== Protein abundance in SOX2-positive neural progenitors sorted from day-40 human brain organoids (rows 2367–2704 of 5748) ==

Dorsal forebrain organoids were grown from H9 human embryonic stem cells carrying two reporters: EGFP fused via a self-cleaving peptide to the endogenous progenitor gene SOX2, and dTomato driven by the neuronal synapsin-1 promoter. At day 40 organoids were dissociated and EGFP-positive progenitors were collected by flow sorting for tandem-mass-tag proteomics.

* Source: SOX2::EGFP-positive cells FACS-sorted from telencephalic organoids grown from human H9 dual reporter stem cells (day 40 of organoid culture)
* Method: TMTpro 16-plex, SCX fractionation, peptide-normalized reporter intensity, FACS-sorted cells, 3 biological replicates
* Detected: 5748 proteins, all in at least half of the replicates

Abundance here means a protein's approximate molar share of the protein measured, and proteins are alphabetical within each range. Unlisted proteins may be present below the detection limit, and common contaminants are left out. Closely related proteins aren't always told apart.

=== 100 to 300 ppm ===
* ARHGEF2, Rho guanine nucleotide exchange factor 2
* ARID2, AT-rich interactive domain-containing protein 2
* CCDC50, Coiled-coil domain-containing protein 50
* CWF19L1, CWF19-like protein 1
* EIF2A, Eukaryotic translation initiation factor 2A
* FABP3, Fatty acid-binding protein, heart
* GBA1, Lysosomal acid glucosylceramidase
* GNAI3, Guanine nucleotide-binding protein G(i) subunit alpha-3
* GSPT1, Eukaryotic peptide chain release factor GTP-binding subunit ERF3A
* KPNA1, Importin subunit alpha-5
* MPG, DNA-3-methyladenine glycosylase
* MRPS25, Small ribosomal subunit protein mS25
* NARS2, Asparaginyl-tRNA synthetase
* NSMCE3, Non-structural maintenance of chromosomes element 3 homolog
* PDXP, Chronophin
* PHF2, Lysine-specific demethylase PHF2
* PREB, Guanine nucleotide-exchange factor SEC12
* PTRH2, Peptidyl-tRNA hydrolase 2, mitochondrial
* RER1, Protein RER1
* SAP130, Histone deacetylase complex subunit SAP130
* SCAMP2, Secretory carrier-associated membrane protein 2
* SEPTIN8, Septin-8
* TPRKB, EKC/KEOPS complex subunit TPRKB
* UBE2T, Ubiquitin-conjugating enzyme E2 T
* WASF1, Actin-binding protein WASF1
* ZC3HC1, Zinc finger C3HC-type protein 1
* ZCRB1, Zinc finger CCHC-type and RNA-binding motif-containing protein 1

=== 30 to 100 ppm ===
* AARSD1, Alanyl-tRNA editing protein Aarsd1
* ABCF2, ATP-binding cassette sub-family F member 2
* ABHD12, Lysophosphatidylserine lipase ABHD12
* ACAD9, Complex I assembly factor ACAD9, mitochondrial
* ACSF2, Medium-chain acyl-CoA ligase ACSF2, mitochondrial
* ACTN1, Alpha-actinin-1
* ACTR10, Actin-related protein 10
* AIDA, Axin interactor, dorsalization-associated protein
* AKT1, RAC-alpha serine/threonine-protein kinase
* ALKBH4, Alpha-ketoglutarate-dependent dioxygenase alkB homolog 4
* ANXA11, Annexin A11
* AP3M1, AP-3 complex subunit mu-1
* ARFGAP1, ADP-ribosylation factor GTPase-activating protein 1
* ARFIP1, Arfaptin-1
* ARL6IP6, ADP-ribosylation factor-like protein 6-interacting protein 6
* AS3MT, Arsenite methyltransferase
* ATG4B, Cysteine protease ATG4B
* ATG5, Autophagy protein 5
* ATP13A1, Endoplasmic reticulum transmembrane helix translocase
* ATP6AP1, V-type proton ATPase subunit S1
* ATP6V1D, V-type proton ATPase subunit D
* ATRX, Transcriptional regulator ATRX
* BAG1, BAG family molecular chaperone regulator 1
* BAG5, BAG family molecular chaperone regulator 5
* BAIAP2, BAR/IMD domain-containing adapter protein 2
* BCL2L13, Bcl-2-like protein 13
* BPNT2, Golgi-resident adenosine 3',5'-bisphosphate 3'-phosphatase
* BRCC3, Lys-63-specific deubiquitinase BRCC36
* BRD7, Bromodomain-containing protein 7
* BROX, BRO1 domain-containing protein BROX
* BUD23, 18S rRNA (guanine-N(7))-methyltransferase
* CAAP1, Caspase activity and apoptosis inhibitor 1
* CAMKV, CaM kinase-like vesicle-associated protein
* CAMLG, Guided entry of tail-anchored proteins factor CAMLG
* CASC3, Protein CASC3
* CBR4, 3-oxoacyl-[acyl-carrier-protein] reductase
* CCDC137, Coiled-coil domain-containing protein 137
* CDC16, Cell division cycle protein 16 homolog
* CENPB, Major centromere autoantigen B
* CHAF1B, Chromatin assembly factor 1 subunit B
* CHCHD4, Mitochondrial intermembrane space import and assembly protein 40
* CHD1L, Chromodomain-helicase-DNA-binding protein 1-like
* CHMP3, Charged multivesicular body protein 3
* CLASP2, CLIP-associating protein 2
* CLIP2, CAP-Gly domain-containing linker protein 2
* CLN5, Bis(monoacylglycero)phosphate synthase CLN5
* CLP1, Polyribonucleotide 5'-hydroxyl-kinase Clp1
* CLPX, ATP-dependent clpX-like chaperone, mitochondrial
* COASY, Bifunctional coenzyme A synthase
* COMMD1, COMM domain-containing protein 1
* COPG1, Coatomer subunit gamma-1
* CORO7, Coronin-7
* CPOX, Oxygen-dependent coproporphyrinogen-III oxidase, mitochondrial
* CSTF2, Cleavage stimulation factor subunit 2
* CUL4A, Cullin-4A
* CUL5, Cullin-5
* CWC22, Pre-mRNA-splicing factor CWC22 homolog
* DCUN1D5, DCN1-like protein 5
* DDX27, Probable ATP-dependent RNA helicase DDX27
* DDX54, ATP-dependent RNA helicase DDX54
* DERA, Deoxyribose-phosphate aldolase
* DERL1, Derlin-1
* DHRS1, Dehydrogenase/reductase SDR family member 1
* DHTKD1, 2-oxoadipate dehydrogenase complex component E1
* DHX36, ATP-dependent DNA/RNA helicase DHX36
* DIAPH1, Protein diaphanous homolog 1
* DLGAP4, Disks large-associated protein 4
* DNAAF10, Dynein axonemal assembly factor 10
* DNM2, Dynamin-2
* EDC3, Enhancer of mRNA-decapping protein 3
* EEFSEC, Selenocysteine-specific elongation factor
* EFHD1, EF-hand domain-containing protein D1
* EHMT1, Histone-lysine N-methyltransferase EHMT1
* EHMT2, Histone-lysine N-methyltransferase EHMT2
* EIF4E2, Eukaryotic translation initiation factor 4E type 2
* ELAC2, Zinc phosphodiesterase ELAC protein 2
* ELAVL2, ELAV-like protein 2
* EMX2, Homeobox protein EMX2
* ERAP1, Endoplasmic reticulum aminopeptidase 1
* ERC1, ELKS/Rab6-interacting/CAST family member 1
* EXOC1, Exocyst complex component 1
* EXOSC10, Exosome complex component 10
* EXOSC4, Exosome complex component RRP41
* FAF1, FAS-associated factor 1
* FAM133B, Protein FAM133B
* FAM50A, Protein FAM50A
* FBXO22, F-box only protein 22
* FCF1, rRNA-processing protein FCF1 homolog
* FNBP4, Formin-binding protein 4
* FNDC3A, Fibronectin type-III domain-containing protein 3A
* FOXK1, Forkhead box protein K1
* FOXK2, Forkhead box protein K2
* FUNDC2, FUN14 domain-containing protein 2
* FXR2, RNA-binding protein FXR2
* GAA, Lysosomal alpha-glucosidase
* GALE, UDP-glucose 4-epimerase
* GATAD2A, Transcriptional repressor p66-alpha
* GCDH, Glutaryl-CoA dehydrogenase, mitochondrial
* GCN1, Stalled ribosome sensor GCN1
* GDPD1, Lysophospholipase D GDPD1
* GHITM, Growth hormone-inducible transmembrane protein
* GIGYF2, GRB10-interacting GYF protein 2
* GIPC1, PDZ domain-containing protein GIPC1
* GNAQ, Guanine nucleotide-binding protein G(q) subunit alpha
* GNB2, Guanine nucleotide-binding protein G(I)/G(S)/G(T) subunit beta-2
* GOLGA2, Golgin subfamily A member 2
* GOLIM4, Golgi integral membrane protein 4
* GOSR2, Golgi SNAP receptor complex member 2
* GPALPP1, GPALPP motifs-containing protein 1
* GPKOW, G-patch domain and KOW motifs-containing protein
* GTF3C1, General transcription factor 3C polypeptide 1
* GTF3C5, General transcription factor 3C polypeptide 5
* HAX1, HCLS1-associated protein X-1
* HDAC6, Protein deacetylase HDAC6
* HDHD5, Haloacid dehalogenase-like hydrolase domain-containing 5
* HGH1, Protein HGH1 homolog
* HIP1, Huntingtin-interacting protein 1
* HMG20B, SWI/SNF-related matrix-associated actin-dependent regulator of chromatin subfamily E member 1-related
* IFIT5, Interferon-induced protein with tetratricopeptide repeats 5
* IGBP1, Immunoglobulin-binding protein 1
* IGF2R, Cation-independent mannose-6-phosphate receptor
* ILVBL, 2-hydroxyacyl-CoA lyase 2
* IMP3, U3 small nucleolar ribonucleoprotein protein IMP3
* ING4, Inhibitor of growth protein 4
* IRF2BP1, Interferon regulatory factor 2-binding protein 1
* ITGA2, Integrin alpha-2
* KHDRBS2, KH domain-containing, RNA-binding, signal transduction-associated protein 2
* KIF21A, Kinesin-like protein KIF21A
* KIF4A, Chromosome-associated kinesin KIF4A
* KIN, DNA/RNA-binding protein KIN17
* KLC4, Kinesin light chain 4
* LCLAT1, Lysocardiolipin acyltransferase 1
* LDAH, Lipid droplet-associated hydrolase
* LIMA1, LIM domain and actin-binding protein 1
* LRRC57, Leucine-rich repeat-containing protein 57
* LRWD1, Leucine-rich repeat and WD repeat-containing protein 1
* MAP1A, Microtubule-associated protein 1A
* MAVS, Mitochondrial antiviral-signaling protein
* MDC1, Mediator of DNA damage checkpoint protein 1
* MDP1, Magnesium-dependent phosphatase 1
* MED29, Mediator of RNA polymerase II transcription subunit 29
* MEN1, Menin
* METTL16, RNA N(6)-adenosine-methyltransferase METTL16
* METTL26, Methyltransferase-like 26
* METTL3, N(6)-adenosine-methyltransferase catalytic subunit METTL3
* MINPP1, Multiple inositol polyphosphate phosphatase 1
* MKI67, Proliferation marker protein Ki-67
* MLH1, DNA mismatch repair protein Mlh1
* MORC2, ATPase MORC2
* MPHOSPH10, U3 small nucleolar ribonucleoprotein protein MPP10
* MPHOSPH6, M-phase phosphoprotein 6
* MRGBP, MRG/MORF4L-binding protein
* MRPL13, Large ribosomal subunit protein uL13m
* MRPL17, Large ribosomal subunit protein bL17m
* MRPL24, Large ribosomal subunit protein uL24m
* MRPL33, Large ribosomal subunit protein bL33m
* MRPL39, Large ribosomal subunit protein mL39
* MRPL40, Large ribosomal subunit protein mL40
* MRPS15, Small ribosomal subunit protein uS15m
* MRPS26, Small ribosomal subunit protein mS26
* MRPS28, Small ribosomal subunit protein bS1m
* MRPS9, Small ribosomal subunit protein uS9m
* MT-ATP8, ATP synthase F(0) complex subunit 8
* MTMR1, Phosphatidylinositol-3-phosphate phosphatase MTMR1
* MYO1B, Unconventional myosin-Ib
* NAA40, N-alpha-acetyltransferase 40
* NACC1, Nucleus accumbens-associated protein 1
* NADK2, NAD kinase 2, mitochondrial
* NCAPD2, Condensin complex subunit 1
* NCK1, SH2/SH3 adapter protein NCK1
* NCSTN, Nicastrin
* NDC80, Kinetochore protein NDC80 homolog
* NDUFA13, NADH dehydrogenase [ubiquinone] 1 alpha subcomplex subunit 13
* NDUFAF4, NADH dehydrogenase [ubiquinone] 1 alpha subcomplex assembly factor 4
* NEIL2, Endonuclease 8-like 2
* NIPBL, Nipped-B-like protein
* NOC3L, Nucleolar complex protein 3 homolog
* NOL9, Polynucleotide 5'-hydroxyl-kinase NOL9
* NT5C2, Cytosolic purine 5'-nucleotidase
* NUDT11, Diphosphoinositol polyphosphate phosphohydrolase 3-beta
* NUDT2, Bis(5'-nucleosyl)-tetraphosphatase [asymmetrical]
* NUFIP2, FMR1-interacting protein NUFIP2
* NUP160, Nuclear pore complex protein Nup160
* NUP58, Nucleoporin p58/p45
* ORC5, Origin recognition complex subunit 5
* OSGEP, tRNA N6-adenosine threonylcarbamoyltransferase
* PAK3, Serine/threonine-protein kinase PAK 3
* PANK4, 4'-phosphopantetheine phosphatase
* PBK, Lymphokine-activated killer T-cell-originated protein kinase
* PCBD2, Pterin-4-alpha-carbinolamine dehydratase 2
* PCCA, Propionyl-CoA carboxylase alpha chain, mitochondrial
* PCCB, Propionyl-CoA carboxylase beta chain, mitochondrial
* PDHX, Pyruvate dehydrogenase protein X component, mitochondrial
* PDK1, [Pyruvate dehydrogenase (acetyl-transferring)] kinase isozyme 1, mitochondrial
* PDLIM3, PDZ and LIM domain protein 3
* PEF1, Peflin
* PGP, Glycerol-3-phosphate phosphatase
* PHF23, PHD finger protein 23
* PIGK, GPI-anchor transamidase
* PIGS, GPI-anchor transamidase component PIGS
* PIP4K2C, Phosphatidylinositol 5-phosphate 4-kinase type-2 gamma
* PLEC, Plectin
* PMM2, Phosphomannomutase 2
* PMPCA, Mitochondrial-processing peptidase subunit alpha
* POFUT2, GDP-fucose protein O-fucosyltransferase 2
* POGLUT1, Protein O-glucosyltransferase 1
* POLB, DNA polymerase beta
* POLR1F, DNA-directed RNA polymerase I subunit RPA43
* POLR2D, DNA-directed RNA polymerase II subunit RPB4
* PPAN, Suppressor of SWI4 1 homolog
* PPP1CA, Serine/threonine-protein phosphatase PP1-alpha catalytic subunit
* PPP1R14B, Protein phosphatase 1 regulatory subunit 14B
* PPP1R21, Protein phosphatase 1 regulatory subunit 21
* PPP4R3A, Serine/threonine-protein phosphatase 4 regulatory subunit 3A
* PRKACB, cAMP-dependent protein kinase catalytic subunit beta
* PRKRIP1, PRKR-interacting protein 1
* PRRC2C, Protein PRRC2C
* PTGES2, Prostaglandin E synthase 2
* PTGR2, Prostaglandin reductase 2
* PTS, 6-pyruvoyl tetrahydrobiopterin synthase
* PTTG1IP, Pituitary tumor-transforming gene 1 protein-interacting protein
* PXN, Paxillin
* QTRT1, Queuine tRNA-ribosyltransferase catalytic subunit 1
* RAB12, Ras-related protein Rab-12
* RAB3D, Ras-related protein Rab-3D
* RAB3GAP2, Rab3 GTPase-activating protein non-catalytic subunit
* RANBP2, E3 SUMO-protein ligase RanBP2
* RAP2A, Ras-related protein Rap-2a
* RBM15, RNA-binding protein 15
* RBM27, RNA-binding protein 27
* RHOT1, Mitochondrial Rho GTPase 1
* RIC8A, Chaperone Ric-8A
* RIMOC1, RAB7A-interacting MON1-CCZ1 complex subunit 1
* RNF40, E3 ubiquitin-protein ligase BRE1B
* RRS1, Ribosome biogenesis regulatory protein homolog
* RSL24D1, Probable ribosome biogenesis protein RLP24
* RSRC1, Serine/Arginine-related protein 53
* RWDD1, RWD domain-containing protein 1
* SAP30, Histone deacetylase complex subunit SAP30
* SCYL1, N-terminal kinase-like protein
* SEC11C, Signal peptidase complex catalytic subunit SEC11C
* SEC16A, Protein transport protein Sec16A
* SELENOF, Selenoprotein F
* SLC25A10, Mitochondrial dicarboxylate carrier
* SLC39A7, Zinc transporter SLC39A7
* SLK, STE20-like serine/threonine-protein kinase
* SMARCD3, SWI/SNF-related matrix-associated actin-dependent regulator of chromatin subfamily D member 3
* SMIM12, Small integral membrane protein 12
* SMPD4, Sphingomyelin phosphodiesterase 4
* SNF8, Vacuolar-sorting protein SNF8
* SNX15, Sorting nexin-15
* SOX9, Transcription factor SOX-9
* SPAG9, C-Jun-amino-terminal kinase-interacting protein 4
* SRGAP3, SLIT-ROBO Rho GTPase-activating protein 3
* STX1B, Syntaxin-1B
* SUGP1, SURP and G-patch domain-containing protein 1
* SURF6, Surfeit locus protein 6
* SYNGR1, Synaptogyrin-1
* SYT1, Synaptotagmin-1
* TAB1, TGF-beta-activated kinase 1 and MAP3K7-binding protein 1
* TAF7, Transcription initiation factor TFIID subunit 7
* TBL2, Transducin beta-like protein 2
* TCEAL2, Transcription elongation factor A protein-like 2
* TCF25, Ribosome quality control complex subunit TCF25
* THOC6, THO complex subunit 6
* TIMM8B, Mitochondrial import inner membrane translocase subunit Tim8 B
* TLE5, TLE family member 5
* TMED8, Protein TMED8
* TMEM106B, Transmembrane protein 106B
* TMEM192, Transmembrane protein 192
* TMEM214, Transmembrane protein 214
* TMEM30A, Cell cycle control protein 50A
* TMEM65, Transmembrane protein 65
* TMEM68, DGAT1/2-independent enzyme synthesizing storage lipids
* TMLHE, Trimethyllysine dioxygenase, mitochondrial
* TMX2, Thioredoxin-related transmembrane protein 2
* TRAFD1, TRAF-type zinc finger domain-containing protein 1
* TRAPPC2L, Trafficking protein particle complex subunit 2-like protein
* TRAPPC4, Trafficking protein particle complex subunit 4
* TRIM2, Tripartite motif-containing protein 2
* TRIM24, Transcription intermediary factor 1-alpha
* TSC22D1, TSC22 domain family protein 1
* TSEN34, tRNA-splicing endonuclease subunit Sen34
* TSR2, Pre-rRNA-processing protein TSR2 homolog
* TSSC4, U5 small nuclear ribonucleoprotein TSSC4
* TTC5, Tetratricopeptide repeat protein 5
* TWF1, Twinfilin-1
* TWF2, Twinfilin-2
* UBE2G1, Ubiquitin-conjugating enzyme E2 G1
* UBE2Z, Ubiquitin-conjugating enzyme E2 Z
* UBL4A, Ubiquitin-like protein 4A
* UBQLN1, Ubiquilin-1
* UBQLN2, Ubiquilin-2
* UBQLN4, Ubiquilin-4
* UXT, Protein UXT
* VANGL2, Vang-like protein 2
* VKORC1L1, Vitamin K epoxide reductase complex subunit 1-like protein 1
* VPS33B, Vacuolar protein sorting-associated protein 33B
* VPS36, Vacuolar protein-sorting-associated protein 36
* VPS53, Vacuolar protein sorting-associated protein 53 homolog
* WAPL, Wings apart-like protein homolog
* WDR33, pre-mRNA 3' end processing protein WDR33
* WDR43, WD repeat-containing protein 43
* XPA, DNA repair protein complementing XP-A cells
* XRCC4, DNA repair protein XRCC4
* YJU2, Splicing factor YJU2
* YTHDF3, YTH domain-containing family protein 3
* ZC3H13, Zinc finger CCCH domain-containing protein 13
* ZFAND6, AN1-type zinc finger protein 6
* ZFP91, E3 ubiquitin-protein ligase ZFP91
* ZNF579, Zinc finger protein 579